Title: CENPM (Centromere protein M) in Homo sapiens [Q9NSP4]

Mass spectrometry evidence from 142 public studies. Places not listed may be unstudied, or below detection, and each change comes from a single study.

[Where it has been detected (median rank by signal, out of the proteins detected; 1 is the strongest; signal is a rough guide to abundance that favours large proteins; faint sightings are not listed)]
• QBI-293 cells [rank 2000 of 7000 (1 study)]
• blastocyst [rank 2000 of 5800 (1 study)]
• neural progenitor cells [rank 2100 of 5700 (1 study)]
• HMC3 cells [rank 2600 of 8200 (1 study)]
• JeKo-1 cells [rank 2400 of 5500 (1 study)]
• HEK293A cells [rank 2200 of 4400 (1 study)]
• embryonic stem cells [rank 3200 of 7200 (1 study)]
• SK-N-BE(2)-C cells [rank 2900 of 4700 (1 study)]
• Burkitt lymphoma tumor [rank 2900 of 4900 (1 study)]
• U2OS cells [rank 3500 of 7000 (6 studies, 3000 to 6000)]
• A549-ACE2 cells [rank 3000 of 5100 (1 study)]
• HEK293 Flp-In cells [rank 3900 of 8400 (1 study)]
• HMy2.C1R cells [rank 3800 of 7700 (1 study)]
• Flp-In T-REx 293 cells [rank 3900 of 8300 (1 study)]
• MIA PaCa-2 cells [rank 4100 of 8600 (1 study)]
• double-positive cells [rank 3400 of 5800 (1 study)]
• HEK293 cells [rank 3900 of 7700 (13 studies, middle half 3500 to 4300)]
• SK-MEL-2 cells [rank 3600 of 6600 (1 study)]
• OV81.2 cells [rank 3800 of 7200 (1 study)]
• BE(2)-C cells [rank 3900 of 7400 (1 study)]
• SaOS-2 cells [rank 3800 of 7000 (1 study)]
• A549-ACE2 cells (Homo sapiens with Severe acute respiratory syndrome coronavirus 2) [rank 3300 of 5200 (1 study)]
• GAMG cells [rank 4000 of 7400 (1 study)]
• A2780 cells [rank 4100 of 7600 (2 studies)]
• T-REx-293 cells [rank 4500 of 8900 (1 study)]
• NCI-H660 cells [rank 4700 of 9500 (1 study)]
• Jurkat cells [rank 4200 of 7500 (3 studies, 3700 to 5700)]
• AML cells [rank 3600 of 5700 (1 study)]
• MCF-7 cells [rank 4300 of 7700 (2 studies, 3700 to 4900)]
• LNCaP cells [rank 4300 of 7800 (2 studies, 4200 to 4400)]
• A549 cells (Homo sapiens with Influenza A virus) [rank 3700 of 5600 (1 study)]
• HT-29 cells [rank 4700 of 8600 (2 studies, 4000 to 5300)]
• Flp-In 293 cells [rank 4500 of 7700 (1 study)]
• germinal vesicle oocytes [rank 4000 of 6000 (1 study)]
• HAP1 cells [rank 4400 of 7400 (6 studies, 2300 to 5000)]
• Ramos cells [rank 4200 of 6600 (1 study)]
• CD4+ T cells [rank 4600 of 7700 (1 study)]
• MOLT-4 cells [rank 4100 of 6100 (1 study)]
• HEK293T cells [rank 4500 of 7500 (12 studies, middle half 3700 to 4800)]
• 2-cell embryo [rank 4100 of 6100 (1 study)]
• PLB-985 cells [rank 4000 of 5900 (1 study)]
• SUM159PT cells [rank 4400 of 7200 (1 study)]
• trophectoderm-like cells [rank 4900 of 8600 (1 study)]
• neurons [rank 4000 of 5800 (1 study)]
• LS174T cells [rank 4100 of 6000 (1 study)]
• KG-1a cells [rank 4100 of 6000 (1 study)]
• embryoid bodies [rank 5200 of 9500 (1 study)]
• THP-1 cells [rank 4100 of 5900 (1 study)]
• K562 cells [rank 4500 of 7100 (3 studies, 3900 to 4900)]
• lymphoma cell lines [rank 5100 of 9100 (1 study)]
• fibroblasts [rank 4700 of 7600 (1 study)]
• HT-1080 cells [rank 5100 of 8900 (1 study)]
• glioma stem cells [rank 4600 of 7000 (1 study)]
• colon cancer cells [rank 4200 of 6100 (1 study)]
• SK-N-BE(2) cells [rank 4700 of 7600 (1 study)]
• TIG-3 cells [rank 4500 of 6700 (1 study)]
• KBM-7 cells [rank 4800 of 7500 (1 study)]
• MDA-MB-231 cells [rank 5100 of 8300 (2 studies, 4100 to 6100)]
• induced pluripotent stem cells [rank 5000 of 7900 (7 studies, 4500 to 5600)]
• A549 cells [rank 5100 of 8000 (4 studies, 4600 to 5500)]
• MM.1S cells [rank 4800 of 7000 (3 studies, 4100 to 4800)]
• H441 cells [rank 5000 of 7600 (1 study)]
• PC-3 cells [rank 5400 of 9000 (1 study)]
• SNU-C5 cells [rank 5200 of 8000 (1 study)]
• SH-SY5Y cells [rank 5100 of 7700 (2 studies, 3900 to 6300)]
• U937 cells [rank 5000 of 7300 (1 study)]
• LM2 cells [rank 5000 of 7400 (1 study)]
• SW620 cells [rank 5000 of 7200 (1 study)]
• SNU-C5 cells (Homo sapiens with Escherichia coli) [rank 5600 of 9100 (1 study)]
• HepG2 cells [rank 5600 of 8900 (2 studies, 5500 to 5700)]
• SW480 cells [rank 5600 of 8800 (2 studies, 5000 to 6200)]
• OPM-2 cells [rank 5400 of 8100 (1 study)]
• HCT116 cells [rank 5700 of 9000 (1 study)]
• A375 cells [rank 5500 of 8500 (2 studies, 5300 to 5800)]
• cultured cancer cells [rank 5500 of 8300 (1 study)]
• Merkel cell carcinoma xenograft tumor (Homo sapiens with Mus musculus) [rank 6300 of 11000 (1 study)]
• SW1463 cells [rank 5900 of 8600 (1 study)]
• MAST109 cells [rank 6100 of 8700 (1 study)]
• prostate cancer cells [rank 6500 of 9600 (1 study)]
• Huh7 cells [rank 7000 of 11000 (1 study)]

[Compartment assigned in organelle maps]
• nucleus [NCI-H2009 cells, Flp-In 293 cells]
• cytosol [U2OS cells]

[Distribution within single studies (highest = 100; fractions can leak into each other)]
• HCC1569 cells 100, HCC70 cells 66, BT-549 cells 62, HCC1937 cells 53, down to HCC1187 cells 47
• GIN8 cells 100

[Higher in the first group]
• primary B cells isolated from human peripheral blood and cultured | EBV infection (2 days) vs uninfected | 2.9x (n=3)
• primary B cells isolated from human peripheral blood and cultured | EBV infection (4 days) vs uninfected | 6.6x (n=3)
• primary B cells isolated from human peripheral blood and cultured | EBV infection (7 days) vs uninfected | 5.7x (n=3)
• primary B cells isolated from human peripheral blood and cultured | EBV infection (14 days) vs uninfected | 5.1x (n=3)
• primary B cells isolated from human peripheral blood and cultured | EBV infection (28 days) vs uninfected | 6.3x (n=3)
• cultured human cells | FBL knockdown vs scrambled control, 48 h | 1.3x (n=3)
• embryoid bodies differentiated from human H9 embryonic stem cells vs human H9 embryonic stem cells | embryoid body differentiation vs undifferentiated stem cells | 1.3x (n=3)
• crude chromatin fraction of human HEK293 cells | heat shock vs control | 3.6x (n=3)
• crude chromatin fraction of human HEK293 cells | heat shock followed by recovery vs control | 3.3x (n=3)
• human induced pluripotent stem cells 201B7 vs human dermal fibroblasts HDF1388 in culture | iPSC 201B7 vs parental dermal fibroblasts | quantified only in iPSC (n=3)
• human KOLF2.1J iPSCs differentiated into neurons in culture | day 14 of neuronal differentiation vs undifferentiated iPSCs | 2.4x (n=5)
• human KOLF2.1J iPSCs differentiated into neurons in culture | day 21 of neuronal differentiation vs undifferentiated iPSCs | 1.9x (n=5)
• early-stage non-small cell lung cancer tumours | squamous cell carcinoma vs adenocarcinoma | 1.5x (n=32)
• early-stage non-small cell lung cancer tumours | large cell carcinoma vs adenocarcinoma | 1.4x (n=22)
• early-stage non-small cell lung cancer tumours | large cell neuroendocrine carcinoma vs adenocarcinoma | 2.1x (n=10)
• human pancreatic ductal adenocarcinoma cells | sotorasib plus JWJ-01-306 vs sotorasib alone (3 days) | 2.1x (n=3)
• human SK-N-BE2 neuroblastoma cells expressing Cas9 | MPP8 knockout vs non-targeting control | quantified only in MPP8 knockout (n=3)
• chromatin fraction of human U2OS cells | H2O2 (20 min) vs untreated | 2.2x (n=4)
• chromatin fraction of human U2OS cells | H2O2 (60 min) vs untreated | 4.7x (n=4)

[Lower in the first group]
• human A431 epidermoid carcinoma cells | gefitinib (48 h) vs untreated, both with control siRNA | 1.6x (n=3)
• human A431 epidermoid carcinoma cells | gefitinib (48 h) vs untreated, both with BCL6 siRNA | 1.3x (n=3)
• human A549-ACE2 cells | SARS-CoV-2 infection (24 h) vs mock | 1.7x (n=4)
• chromatin fraction of human BLaER1 cells | 24 h after induction vs uninduced, both DMSO vehicle | quantified only in 0 h DMSO (n=3)
• patient-derived GNS166 glioma stem cells cultured as adherent neural stem cell cultures | 5 µM FRB44 vs untreated | 1.9x (n=4)
• patient-derived GNS166 glioma stem cells cultured as adherent neural stem cell cultures | 5 µM FRB56 vs untreated | 2.2x (n=4)
• human HCT-116 colon cancer cells | CB039 (24 h) vs DMSO | 1.9x (n=4)
• human HCT116 cells with auxin-inducible degron-tagged UPF1 | auxin-induced UPF1 depletion (24 h) vs DMSO | 1.9x (n=4)
• human HEK293 cells | BI03058451 (1 µM, 24 h) vs DMSO | 2.4x (n=3)
• human HEK293 cells | cycloheximide (100 µg/ml, 24 h) vs DMSO | 1.9x (n=3)
• human HEK293 cells | CC-885 (1 µM, 24 h) vs DMSO | 2.2x (n=3)
• human HEK293 wild-type cells | hypoxia (1% O2, 1 week) vs normoxia (21% O2) | 2.1x (n=3)
• human HEK cells with inducible His-tagged SPG7 | doxycycline-induced SPG7 E409Q vs uninduced (DMSO) | 1.6x (n=5)
• human HEK293T cells | DMAC1 knockout vs wild type | 1.7x (n=3)
• human HEK293T cells | MARCHF6 knockout vs non-targeting control | 1.3x (n=3)
• human HT29 colorectal cancer cells | PHD2 and GSTP1 double knockout vs control | 2.5x (n=3)
• NP-40-insoluble fraction of human IMR90 lung fibroblasts | replicative senescent vs proliferative, both ATP-supplemented | 2.6x (n=4)
• NP-40-soluble fraction of human IMR90 lung fibroblasts | replicative senescent vs proliferative | quantified only in Proliferative (n=4)
• NP-40-soluble fraction of human IMR90 lung fibroblasts | replicative senescent vs proliferative, both ATP-supplemented | quantified only in Proliferative ATP (n=4)
• proliferative early-passage human IMR90 lung fibroblasts | Inflachromene (5 days) vs untreated | quantified only in untreated (n=3)
• proliferative early-passage human IMR90 lung fibroblasts | DMAG-17 (3 days) vs untreated | 2.5x (n=3)
• proliferative early-passage human IMR90 lung fibroblasts | serum starvation (0.01% FBS, 1 day) vs complete medium | 9.6x (n=3)
• human IMR90 lung fibroblasts | replicative senescent vs proliferative cells | 1.5x (n=4)
• human IMR90 lung fibroblasts | replicative senescence vs proliferative cells | 1.8x (n=4)
• human IMR90 lung fibroblasts | replicative senescence vs proliferative, both treated with 8 uM Bortezomib for 4 h | 1.6x (n=4)
• human iPSC-derived cells carrying doxycycline-inducible NGN2, cultured feeder-free | day 7 of neuronal induction vs undifferentiated iPSCs | quantified only in iPSC (n=3)
• human iPSC-derived cells carrying doxycycline-inducible NGN2, cultured feeder-free | day 14 of neuronal induction vs undifferentiated iPSCs | quantified only in iPSC (n=3)
• human induced pluripotent stem cells differentiated into keratinocytes in culture | day 17 of differentiation vs day 0 | 4.5x (n=5)
• human Ff-I01 iPSCs differentiated into hepatocyte-like cells in 2D culture | day 7 of differentiation vs day 0 iPSCs | 1.3x (n=3)
• human Ff-I01 iPSCs differentiated into hepatocyte-like cells in 2D culture | day 11 of differentiation vs day 0 iPSCs | 1.4x (n=3)
• human Ff-I01 iPSCs differentiated into hepatocyte-like cells in 2D culture | day 13 of differentiation vs day 0 iPSCs | 1.5x (n=3)
• human JeKo-1 mantle cell lymphoma cells with CRISPR activation | CTL019 CAR-T cells (3 days) vs no CAR-T cells, non-targeting control | 1.8x (n=3)
• human LNCaP cells grown in charcoal-stripped serum medium | 10 nM R1881 vs ethanol vehicle | 3.5x (n=3)
• human LNCaP cells | compound T (48 h) vs DMSO | 2.7x (n=3)
• human LUHMES cells differentiated towards neurons in culture | day 15 of differentiation vs day 0, wild type | quantified only in WT day 0 (n=3)
• human MDA-MB-231 breast cancer cells | WEHI-092 (6 h) vs DMSO | 2.4x (n=5)
• Mel-167 circulating melanoma tumor cell line with doxycycline-inducible CTTN shRNA | doxycycline-induced CTTN knockdown vs uninduced | 2.8x (n=3)
• human MIA PaCa-2 pancreatic cancer cells | JPH203 vs untreated | 1.5x (n=3)
• human MM.1S multiple myeloma cells | palbociclib (24 h) vs DMSO | 1.9x (n=2)
• human MM.1S multiple myeloma cells | YKL-06-102 (24 h) vs DMSO | 1.9x (n=2)
• human NCI-H1944 lung adenocarcinoma cells | IFN-γ (48 h) vs no IFN-γ, both with PTP4A1 siRNA | 1.4x (n=3)
• human PC3 cells | compound T (48 h) vs DMSO | 1.7x (n=3)
• human RC-K8 lymphoma cell clones | ZNF217 knockout vs wild type | 1.6x (n=4)
• human SH-SY5Y neuroblastoma cells | differentiation for 10 days vs undifferentiated, wild type | quantified only in WT undifferentiated (n=3)
• human SKOV3-IP1 ovarian cancer cells | 500 nM decitabine vs untreated | quantified only in control (n=3)
• human SW1222 colorectal cancer cells | acidic pH 6.4 vs pH 7.4, both in hypoxia | 2x (n=3)
• human SW620 colorectal adenocarcinoma cells | Pladienolide B (1.5 nM, 48 h) vs untreated | 1.4x (n=3)
• human naive pluripotent stem cells differentiated in 2D culture toward trophectoderm | 2% DMSO vs N2B27 medium without DMSO | 1.6x
• human U251 glioblastoma cells under continuous temozolomide treatment | temozolomide for 6 days vs untreated | 1.7x (n=5)
• human U251 glioblastoma cells under continuous temozolomide treatment | temozolomide for 13 days vs untreated | 1.5x (n=5)
• human U-2 OS osteosarcoma cells | 32 °C vs 37 °C in non-silencing control cells | quantified only in control 37 °C (n=4)
• human UM-Chor1 chordoma cells expressing Cas9 | TBXT-inhibiting DARPin D4 vs control DARPin E3_5, both with IGFBP3 knockout | quantified only in IGFBP3 KO (n=3)

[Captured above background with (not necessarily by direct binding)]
• anti-HA pull-downs from human cultured cells arrested in mitosis with nocodazole and treated with BI-2536 | PLK1-3HA pull-down vs control pull-down | 7.7x (n=6)

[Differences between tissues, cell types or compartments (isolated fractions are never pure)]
• Homo sapiens | hSYN1::dTomato+ neurons vs SOX2::EGFP+ progenitors at day 40 | 3.2x lower (n=3)
• Homo sapiens | hSYN1::dTomato+ neurons vs SOX2::EGFP+ progenitors at day 60 | 3x lower (n=3)
• Homo sapiens | hSYN1::dTomato+ neurons vs SOX2::EGFP+ progenitors at day 90 | 2.8x lower (n=3)
• Homo sapiens | hSYN1::dTomato+ neurons vs SOX2::EGFP+ progenitors at day 120 | 2.7x lower (n=3)